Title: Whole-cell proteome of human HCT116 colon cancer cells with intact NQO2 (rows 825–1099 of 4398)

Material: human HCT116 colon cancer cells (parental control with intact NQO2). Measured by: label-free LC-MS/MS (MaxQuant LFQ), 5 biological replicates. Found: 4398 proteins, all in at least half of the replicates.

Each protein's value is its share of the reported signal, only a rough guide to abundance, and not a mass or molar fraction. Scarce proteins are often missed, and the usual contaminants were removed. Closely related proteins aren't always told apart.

825. Ras-related protein Rab-2A (RAB2A) [P61019]; 190 ppm
826. Elongin-C (ELOC) [Q15369]; 190 ppm
827. Galectin-3 (LGALS3) [P17931]; 190 ppm
828. ATP-dependent RNA helicase DDX19A (DDX19A/DDX19B) [Q9NUU7]; 190 ppm
829. Transducin beta-like protein 3 (TBL3) [Q12788]; 190 ppm
830. Protein flightless-1 homolog (FLII) [Q13045]; 190 ppm
831. Nuclear pore complex protein Nup98-Nup96 (NUP98) [P52948]; 190 ppm
832. PAT complex subunit CCDC47 (CCDC47) [Q96A33]; 190 ppm
833. Peptidyl-prolyl cis-trans isomerase FKBP3 (FKBP3) [Q00688]; 190 ppm
834. Paraspeckle component 1 (PSPC1) [Q8WXF1]; 190 ppm
835. Protein Niban 2 (NIBAN2) [Q96TA1]; 180 ppm
836. Serine/arginine-rich splicing factor 9 (SRSF9) [Q13242]; 180 ppm
837. ATP synthase peripheral stalk subunit OSCP, mitochondrial (ATP5PO) [P48047]; 180 ppm
838. CTP synthase 1 (CTPS1) [P17812]; 180 ppm
839. Transforming protein RhoA (RHOA) [P61586]; 180 ppm
840. Small ribosomal subunit protein eS24 (RPS24) [P62847]; 180 ppm
841. Lymphokine-activated killer T-cell-originated protein kinase (PBK) [Q96KB5]; 180 ppm
842. EH domain-containing protein 1 (EHD1) [Q9H4M9]; 180 ppm
843. Inorganic pyrophosphatase 2, mitochondrial (PPA2) [Q9H2U2]; 180 ppm
844. Neutral amino acid transporter B(0) (SLC1A5) [Q15758]; 180 ppm
845. Pre-mRNA-processing factor 6 (PRPF6) [O94906]; 180 ppm
846. MICOS complex subunit MIC19 (CHCHD3) [Q9NX63]; 180 ppm
847. Non-histone chromosomal protein HMG-14 (HMGN1) [P05114]; 180 ppm
848. Succinate--CoA ligase [GDP-forming] subunit beta, mitochondrial (SUCLG2) [Q96I99]; 180 ppm
849. Twinfilin-1 (TWF1) [Q12792]; 180 ppm
850. Eukaryotic translation initiation factor 3 subunit H (EIF3H) [O15372]; 180 ppm
851. Casein kinase II subunit beta (CSNK2B) [P67870]; 180 ppm
852. Adenylosuccinate lyase (ADSL) [P30566]; 180 ppm
853. Tubulin beta-2A chain (TUBB2A) [Q13885]; 180 ppm
854. N-alpha-acetyltransferase 10 (NAA10) [P41227]; 180 ppm
855. Proteasome activator complex subunit 2 (PSME2) [Q9UL46]; 180 ppm
856. EH domain-containing protein 4 (EHD4) [Q9H223]; 180 ppm
857. Isocitrate dehydrogenase [NAD] subunit beta, mitochondrial (IDH3B) [O43837]; 180 ppm
858. Flavin reductase (NADPH) (BLVRB) [P30043]; 180 ppm
859. Eukaryotic translation initiation factor 4E (EIF4E) [P06730]; 180 ppm
860. Myb-binding protein 1A (MYBBP1A) [Q9BQG0]; 180 ppm
861. Cleavage and polyadenylation specificity factor subunit 6 (CPSF6) [Q16630]; 180 ppm
862. SEC23-interacting protein (SEC23IP) [Q9Y6Y8]; 180 ppm
863. Farnesyl pyrophosphate synthase (FDPS) [P14324]; 180 ppm
864. Adenosine kinase (ADK) [P55263]; 180 ppm
865. Dihydrolipoyllysine-residue acetyltransferase component of pyruvate dehydrogenase complex, mitochondrial (DLAT) [P10515]; 180 ppm
866. Extended synaptotagmin-1 (ESYT1) [Q9BSJ8]; 180 ppm
867. Insulin-like growth factor 2 mRNA-binding protein 3 (IGF2BP3) [O00425]; 180 ppm
868. MKI67 FHA domain-interacting nucleolar phosphoprotein (NIFK) [Q9BYG3]; 180 ppm
869. Peroxiredoxin-4 (PRDX4) [Q13162]; 170 ppm
870. Casein kinase II subunit alpha (CSNK2A1/CSNK2A3) [P68400]; 170 ppm
871. ATP synthase peripheral stalk subunit d, mitochondrial (ATP5PD) [O75947]; 170 ppm
872. SUMO-activating enzyme subunit 1 (SAE1) [Q9UBE0]; 170 ppm
873. Fatty acid CoA ligase Acsl3 (ACSL3) [O95573]; 170 ppm
874. Exosome complex exonuclease RRP44 (DIS3) [Q9Y2L1]; 170 ppm
875. Electron transfer flavoprotein subunit beta (ETFB) [P38117]; 170 ppm
876. H/ACA ribonucleoprotein complex subunit DKC1 (DKC1) [O60832]; 170 ppm
877. Catalase (CAT) [P04040]; 170 ppm
878. 3-mercaptopyruvate sulfurtransferase (MPST) [P25325]; 170 ppm
879. Nuclear pore complex protein Nup50 (NUP50) [Q9UKX7]; 170 ppm
880. Transmembrane emp24 domain-containing protein 2 (TMED2) [Q15363]; 170 ppm
881. Probable ATP-dependent RNA helicase DDX47 (DDX47) [Q9H0S4]; 170 ppm
882. Glycylpeptide N-tetradecanoyltransferase 1 (NMT1) [P30419]; 170 ppm
883. WD repeat-containing protein 36 (WDR36) [Q8NI36]; 170 ppm
884. Transcription elongation factor A protein 1 (TCEA1) [P23193]; 170 ppm
885. Xaa-Pro aminopeptidase 1 (XPNPEP1) [Q9NQW7]; 170 ppm
886. Inositol monophosphatase 1 (IMPA1) [P29218]; 170 ppm
887. Nuclear pore complex protein Nup205 (NUP205) [Q92621]; 170 ppm
888. WD repeat-containing protein 43 (WDR43) [Q15061]; 170 ppm
889. Kinesin light chain 1 (KLC1) [Q07866]; 170 ppm
890. Serpin B9 (SERPINB9) [P50453]; 170 ppm
891. RNA-binding protein 3 (RBM3) [P98179]; 170 ppm
892. DnaJ homolog subfamily C member 7 (DNAJC7) [Q99615]; 170 ppm
893. Peptidyl-prolyl cis-trans isomerase D (PPID) [Q08752]; 170 ppm
894. Adenine phosphoribosyltransferase (APRT) [P07741]; 170 ppm
895. Translin (TSN) [Q15631]; 170 ppm
896. Spermine synthase (SMS) [P52788]; 170 ppm
897. Actin-related protein 2/3 complex subunit 1B (ARPC1B) [O15143]; 170 ppm
898. Caldesmon (CALD1) [Q05682]; 170 ppm
899. Protein TFG (TFG) [Q92734]; 170 ppm
900. Eukaryotic translation initiation factor 2A (EIF2A) [Q9BY44]; 170 ppm
901. SNW domain-containing protein 1 (SNW1) [Q13573]; 170 ppm
902. Amidophosphoribosyltransferase (PPAT) [Q06203]; 170 ppm
903. Kinectin (KTN1) [Q86UP2]; 170 ppm
904. Beta-hexosaminidase subunit beta (HEXB) [P07686]; 170 ppm
905. ATP-dependent 6-phosphofructokinase, liver type (PFKL) [P17858]; 170 ppm
906. NADP-dependent malic enzyme (ME1) [P48163]; 170 ppm
907. Membrane-associated progesterone receptor component 1 (PGRMC1) [O00264]; 170 ppm
908. Proteasome subunit beta type-2 (PSMB2) [P49721]; 170 ppm
909. ATP-dependent RNA helicase DDX24 (DDX24) [Q9GZR7]; 170 ppm
910. Protein phosphatase 1 regulatory subunit 12A (PPP1R12A) [O14974]; 170 ppm
911. STE20/SPS1-related proline-alanine-rich protein kinase (STK39) [Q9UEW8]; 170 ppm
912. Monofunctional C1-tetrahydrofolate synthase, mitochondrial (MTHFD1L) [Q6UB35]; 160 ppm
913. Mitochondrial-processing peptidase subunit alpha (PMPCA) [Q10713]; 160 ppm
914. V-type proton ATPase subunit B, brain isoform (ATP6V1B2) [P21281]; 160 ppm
915. Twinfilin-2 (TWF2) [Q6IBS0]; 160 ppm
916. Protein mago nashi homolog 2 (MAGOHB) [Q96A72]; 160 ppm
917. Small glutamine-rich tetratricopeptide repeat-containing protein alpha (SGTA) [O43765]; 160 ppm
918. Mediator of DNA damage checkpoint protein 1 (MDC1) [Q14676]; 160 ppm
919. Protein diaphanous homolog 1 (DIAPH1) [O60610]; 160 ppm
920. Phosphatidylinositol transfer protein beta isoform (PITPNB) [P48739]; 160 ppm
921. 28 kDa heat- and acid-stable phosphoprotein (PDAP1) [Q13442]; 160 ppm
922. Ribonucleoside-diphosphate reductase subunit M2 (RRM2) [P31350]; 160 ppm
923. RNA-binding protein Raly (RALY) [Q9UKM9]; 160 ppm
924. Proteasome subunit beta type-6 (PSMB6) [P28072]; 160 ppm
925. Glycogen phosphorylase, brain form (PYGB) [P11216]; 160 ppm
926. Ribosomal RNA processing protein 1 homolog B (RRP1B) [Q14684]; 160 ppm
927. Platelet-activating factor acetylhydrolase IB subunit beta (PAFAH1B1) [P43034]; 160 ppm
928. B-cell receptor-associated protein 31 (BCAP31) [P51572]; 160 ppm
929. SWI/SNF complex subunit SMARCC1 (SMARCC1) [Q92922]; 160 ppm
930. Apoptosis inhibitor 5 (API5) [Q9BZZ5]; 160 ppm
931. Cytoplasmic aconitate hydratase (ACO1) [P21399]; 160 ppm
932. Periodic tryptophan protein 2 homolog (PWP2) [Q15269]; 160 ppm
933. Cytochrome c oxidase subunit 5A, mitochondrial (COX5A) [P20674]; 160 ppm
934. Phosphoribosylformylglycinamidine synthase (PFAS) [O15067]; 160 ppm
935. Cullin-4B (CUL4B) [Q13620]; 160 ppm
936. CYFIP-related Rac1 interactor B (CYRIB) [Q9NUQ9]; 160 ppm
937. Ubiquitin-like modifier-activating enzyme 6 (UBA6) [A0AVT1]; 160 ppm
938. ADP-ribosylation factor 4 (ARF4) [P18085]; 160 ppm
939. NADPH:adrenodoxin oxidoreductase, mitochondrial (FDXR) [P22570]; 160 ppm
940. Transmembrane emp24 domain-containing protein 10 (TMED10) [P49755]; 160 ppm
941. Luc7-like protein 3 (LUC7L3) [O95232]; 160 ppm
942. Isoleucine--tRNA ligase, mitochondrial (IARS2) [Q9NSE4]; 160 ppm
943. Sister chromatid cohesion protein PDS5 homolog A (PDS5A) [Q29RF7]; 160 ppm
944. Heat shock 70 kDa protein 4L (HSPA4L) [O95757]; 160 ppm
945. Tropomodulin-3 (TMOD3) [Q9NYL9]; 160 ppm
946. Integrin alpha-6 (ITGA6) [P23229]; 160 ppm
947. Small ribosomal subunit protein uS12 (RPS23) [P62266]; 160 ppm
948. Hexokinase-1 (HK1) [P19367]; 160 ppm
949. Tubulin alpha-1A chain (TUBA1A/TUBA3E) [Q71U36]; 160 ppm
950. PC4 and SFRS1-interacting protein (PSIP1) [O75475]; 160 ppm
951. AP-3 complex subunit beta-1 (AP3B1) [O00203]; 160 ppm
952. Host cell factor 1 (HCFC1) [P51610]; 160 ppm
953. SUMO-activating enzyme subunit 2 (UBA2) [Q9UBT2]; 160 ppm
954. Coronin-1B (CORO1B) [Q9BR76]; 160 ppm
955. BOS complex subunit NOMO1 (NOMO1) [Q15155]; 160 ppm
956. Asparagine synthetase [glutamine-hydrolyzing] (ASNS) [P08243]; 160 ppm
957. Pescadillo homolog (PES1) [O00541]; 150 ppm
958. Protein SEC13 homolog (SEC13) [P55735]; 150 ppm
959. Transformer-2 protein homolog beta (TRA2B) [P62995]; 150 ppm
960. Spliceosome associated factor 3, U4/U6 recycling protein (SART3) [Q15020]; 150 ppm
961. Growth factor receptor-bound protein 2 (GRB2) [P62993]; 150 ppm
962. Protein FAM3C (FAM3C) [Q92520]; 150 ppm
963. Cdc42-interacting protein 4 (TRIP10) [Q15642]; 150 ppm
964. Gamma-enolase (ENO2) [P09104]; 150 ppm
965. Alkyldihydroxyacetonephosphate synthase, peroxisomal (AGPS) [O00116]; 150 ppm
966. Palladin (PALLD) [Q8WX93]; 150 ppm
967. PDZ and LIM domain protein 7 (PDLIM7) [Q9NR12]; 150 ppm
968. E3 ubiquitin-protein ligase HECTD1 (HECTD1) [Q9ULT8]; 150 ppm
969. Platelet-activating factor acetylhydrolase IB subunit alpha1 (PAFAH1B3) [Q15102]; 150 ppm
970. Bifunctional 3'-phosphoadenosine 5'-phosphosulfate synthase 1 (PAPSS1) [O43252]; 150 ppm
971. 4-trimethylaminobutyraldehyde dehydrogenase (ALDH9A1) [P49189]; 150 ppm
972. Tripartite motif-containing protein 72 (TRIM72) [Q6ZMU5]; 150 ppm
973. ADP/ATP translocase 2 (SLC25A5) [P05141]; 150 ppm
974. Cytoplasmic FMR1-interacting protein 1 (CYFIP1) [Q7L576]; 150 ppm
975. Bifunctional methylenetetrahydrofolate dehydrogenase/cyclohydrolase, mitochondrial (MTHFD2) [P13995]; 150 ppm
976. Epidermal growth factor receptor kinase substrate 8-like protein 2 (EPS8L2) [Q9H6S3]; 150 ppm
977. Ubiquitin thioesterase OTUB1 (OTUB1) [Q96FW1]; 150 ppm
978. ATP-dependent RNA helicase DDX54 (DDX54) [Q8TDD1]; 150 ppm
979. KRR1 small subunit processome component homolog (KRR1) [Q13601]; 150 ppm
980. DAZ-associated protein 1 (DAZAP1) [Q96EP5]; 150 ppm
981. DNA-directed RNA polymerase II subunit RPB1 (POLR2A) [P24928]; 150 ppm
982. Protein phosphatase 3 catalytic subunit alpha (PPP3CA) [Q08209]; 150 ppm
983. MYG1 exonuclease (MYG1) [Q9HB07]; 150 ppm
984. 26S proteasome non-ATPase regulatory subunit 7 (PSMD7) [P51665]; 150 ppm
985. General transcription factor IIF subunit 1 (GTF2F1) [P35269]; 150 ppm
986. Proteasome activator complex subunit 3 (PSME3) [P61289]; 150 ppm
987. Insulin-degrading enzyme (IDE) [P14735]; 150 ppm
988. Importin-9 (IPO9) [Q96P70]; 150 ppm
989. Replication factor C subunit 4 (RFC4) [P35249]; 150 ppm
990. Nuclear pore membrane glycoprotein 210 (NUP210) [Q8TEM1]; 150 ppm
991. (E3-independent) E2 ubiquitin-conjugating enzyme (UBE2O) [Q9C0C9]; 150 ppm
992. Galectin-3-binding protein (LGALS3BP) [Q08380]; 150 ppm
993. Ribosome biogenesis protein BMS1 homolog (BMS1) [Q14692]; 150 ppm
994. Transcription factor BTF3 homolog 4 (BTF3L4) [Q96K17]; 150 ppm
995. Plakophilin-3 (PKP3) [Q9Y446]; 150 ppm
996. FAS-associated factor 2 (FAF2) [Q96CS3]; 150 ppm
997. Protein phosphatase methylesterase 1 (PPME1) [Q9Y570]; 140 ppm
998. Cytochrome c1, heme protein, mitochondrial (CYC1) [P08574]; 140 ppm
999. UMP-CMP kinase (CMPK1) [P30085]; 140 ppm
1000. Hypoxanthine-guanine phosphoribosyltransferase (HPRT1) [P00492]; 140 ppm
1001. RNA-binding protein 39 (RBM39) [Q14498]; 140 ppm
1002. Cell division control protein 42 homolog (CDC42) [P60953]; 140 ppm
1003. Ras GTPase-activating protein-binding protein 2 (G3BP2) [Q9UN86]; 140 ppm
1004. Oxysterol-binding protein 1 (OSBP) [P22059]; 140 ppm
1005. BAR/IMD domain-containing adapter protein 2 (BAIAP2) [Q9UQB8]; 140 ppm
1006. NADH dehydrogenase [ubiquinone] flavoprotein 1, mitochondrial (NDUFV1) [P49821]; 140 ppm
1007. U3 small nucleolar RNA-interacting protein 2 (RRP9) [O43818]; 140 ppm
1008. Leucine-rich repeat-containing protein 47 (LRRC47) [Q8N1G4]; 140 ppm
1009. Mini-chromosome maintenance complex-binding protein (MCMBP) [Q9BTE3]; 140 ppm
1010. Coatomer subunit epsilon (COPE) [O14579]; 140 ppm
1011. Filamin-C (FLNC) [Q14315]; 140 ppm
1012. U4/U6.U5 tri-snRNP-associated protein 1 (SART1) [O43290]; 140 ppm
1013. Phosphopentomutase (PGM2) [Q96G03]; 140 ppm
1014. GrpE protein homolog 1, mitochondrial (GRPEL1) [Q9HAV7]; 140 ppm
1015. NADPH--cytochrome P450 reductase (POR) [P16435]; 140 ppm
1016. Transcription elongation factor SPT5 (SUPT5H) [O00267]; 140 ppm
1017. Structural maintenance of chromosomes protein 4 (SMC4) [Q9NTJ3]; 140 ppm
1018. Dipeptidyl peptidase 3 (DPP3) [Q9NY33]; 140 ppm
1019. Dihydrolipoyllysine-residue succinyltransferase component of 2-oxoglutarate dehydrogenase complex, mitochondrial (DLST) [P36957]; 140 ppm
1020. Cysteine dioxygenase type 1 (CDO1) [Q16878]; 140 ppm
1021. ATP-dependent RNA helicase DDX39A (DDX39A) [O00148]; 140 ppm
1022. Creatine kinase U-type, mitochondrial (CKMT1A) [P12532]; 140 ppm
1023. Plastin-1 (PLS1) [Q14651]; 140 ppm
1024. Dual specificity mitogen-activated protein kinase kinase 1 (MAP2K1) [Q02750]; 140 ppm
1025. Nesprin-1 (SYNE1) [Q8NF91]; 140 ppm
1026. Platelet-activating factor acetylhydrolase IB subunit alpha2 (PAFAH1B2) [P68402]; 140 ppm
1027. Adenylate kinase isoenzyme 1 (AK1) [P00568]; 140 ppm
1028. Ribose-phosphate pyrophosphokinase 2 (PRPS2) [P11908]; 140 ppm
1029. High mobility group protein B3 (HMGB3) [O15347]; 140 ppm
1030. Aldehyde dehydrogenase X, mitochondrial (ALDH1B1) [P30837]; 140 ppm
1031. RRP12-like protein (RRP12) [Q5JTH9]; 140 ppm
1032. Carnitine O-palmitoyltransferase 1, liver isoform (CPT1A) [P50416]; 130 ppm
1033. Hydroxyacyl-coenzyme A dehydrogenase, mitochondrial (HADH) [Q16836]; 130 ppm
1034. Myotrophin (MTPN) [P58546]; 130 ppm
1035. SRSF protein kinase 1 (SRPK1) [Q96SB4]; 130 ppm
1036. Protein DEK (DEK) [P35659]; 130 ppm
1037. Treacle protein (TCOF1) [Q13428]; 130 ppm
1038. Serpin B6 (SERPINB6) [P35237]; 130 ppm
1039. Bcl-2-associated transcription factor 1 (BCLAF1) [Q9NYF8]; 130 ppm
1040. Cysteine--tRNA ligase, cytoplasmic (CARS1) [P49589]; 130 ppm
1041. Signal recognition particle subunit SRP54 (SRP54) [P61011]; 130 ppm
1042. Quinone oxidoreductase (CRYZ) [Q08257]; 130 ppm
1043. Histone H1.4 (H1-4) [P10412]; 130 ppm
1044. Symplekin (SYMPK) [Q92797]; 130 ppm
1045. Destrin (DSTN) [P60981]; 130 ppm
1046. Protein transport protein Sec23B (SEC23B) [Q15437]; 130 ppm
1047. Sterol carrier protein 2 (SCP2) [P22307]; 130 ppm
1048. ATP-binding cassette sub-family F member 1 (ABCF1) [Q8NE71]; 130 ppm
1049. Uridine 5'-monophosphate synthase (UMPS) [P11172]; 130 ppm
1050. Oxysterol-binding protein-related protein 8 (OSBPL8) [Q9BZF1]; 130 ppm
1051. Opioid growth factor receptor (OGFR) [Q9NZT2]; 130 ppm
1052. Coilin (COIL) [P38432]; 130 ppm
1053. Malectin (MLEC) [Q14165]; 130 ppm
1054. Proteasome adapter and scaffold protein ECM29 (ECPAS) [Q5VYK3]; 130 ppm
1055. Condensin complex subunit 1 (NCAPD2) [Q15021]; 130 ppm
1056. RNA-binding protein EWS (EWSR1) [Q01844]; 130 ppm
1057. Thioredoxin-related transmembrane protein 1 (TMX1) [Q9H3N1]; 130 ppm
1058. DNA-directed RNA polymerases I, II, and III subunit RPABC3 (POLR2H) [P52434]; 130 ppm
1059. Exportin-5 (XPO5) [Q9HAV4]; 130 ppm
1060. Double-stranded RNA-binding protein Staufen homolog 1 (STAU1) [O95793]; 130 ppm
1061. DnaJ homolog subfamily B member 11 (DNAJB11) [Q9UBS4]; 130 ppm
1062. Hepatoma-derived growth factor-related protein 2 (HDGFL2) [Q7Z4V5]; 130 ppm
1063. Mitochondrial import receptor subunit TOM34 (TOMM34) [Q15785]; 130 ppm
1064. Dynein light chain 1, cytoplasmic (DYNLL1) [P63167]; 130 ppm
1065. Transcription elongation regulator 1 (TCERG1) [O14776]; 130 ppm
1066. Chromobox protein homolog 1 (CBX1) [P83916]; 130 ppm
1067. Acetyl-CoA acetyltransferase, cytosolic (ACAT2) [Q9BWD1]; 130 ppm
1068. Ras-related protein Rap-1A (RAP1A) [P62834]; 130 ppm
1069. Triokinase/FMN cyclase (TKFC) [Q3LXA3]; 130 ppm
1070. Nardilysin (NRDC) [O43847]; 130 ppm
1071. Tyrosine-protein phosphatase non-receptor type 1 (PTPN1) [P18031]; 130 ppm
1072. Torsin-1A-interacting protein 1 (TOR1AIP1) [Q5JTV8]; 130 ppm
1073. Nucleoredoxin (NXN) [Q6DKJ4]; 130 ppm
1074. Cullin-1 (CUL1) [Q13616]; 130 ppm
1075. C-terminal-binding protein 2 (CTBP2) [P56545]; 130 ppm
1076. Spermidine synthase (SRM) [P19623]; 130 ppm
1077. Mitogen-activated protein kinase 1 (MAPK1) [P28482]; 130 ppm
1078. Heterogeneous nuclear ribonucleoprotein U-like protein 2 (HNRNPUL2) [Q1KMD3]; 130 ppm
1079. Thimet oligopeptidase (THOP1) [P52888]; 130 ppm
1080. ATP-binding cassette sub-family F member 2 (ABCF2) [Q9UG63]; 130 ppm
1081. Protein transport protein Sec31A (SEC31A) [O94979]; 130 ppm
1082. Interleukin-18 (IL18) [Q14116]; 130 ppm
1083. Tubulin alpha-1C chain (TUBA1C) [Q9BQE3]; 130 ppm
1084. Exosome RNA helicase MTR4 (MTREX) [P42285]; 130 ppm
1085. Eukaryotic translation initiation factor 3 subunit J (EIF3J) [O75822]; 130 ppm
1086. Ribosome biogenesis regulatory protein homolog (RRS1) [Q15050]; 130 ppm
1087. Mesencephalic astrocyte-derived neurotrophic factor (MANF) [P55145]; 130 ppm
1088. TP53-binding protein 1 (TP53BP1) [Q12888]; 120 ppm
1089. Ubiquitin carboxyl-terminal hydrolase 39 (USP39) [Q53GS9]; 120 ppm
1090. Large proline-rich protein BAG6 (BAG6) [P46379]; 120 ppm
1091. Actin-like protein 6A (ACTL6A) [O96019]; 120 ppm
1092. Ubiquitin carboxyl-terminal hydrolase isozyme L5 (UCHL5) [Q9Y5K5]; 120 ppm
1093. Golgi-specific brefeldin A-resistance guanine nucleotide exchange factor 1 (GBF1) [Q92538]; 120 ppm
1094. Nuclear cap-binding protein subunit 1 (NCBP1) [Q09161]; 120 ppm
1095. Presequence protease, mitochondrial (PITRM1) [Q5JRX3]; 120 ppm
1096. Deoxyuridine 5'-triphosphate nucleotidohydrolase, mitochondrial (DUT) [P33316]; 120 ppm
1097. NEDD8-conjugating enzyme Ubc12 (UBE2M) [P61081]; 120 ppm
1098. Nucleolysin TIAR (TIAL1) [Q01085]; 120 ppm
1099. AP-1 complex subunit gamma-1 (AP1G1) [O43747]; 120 ppm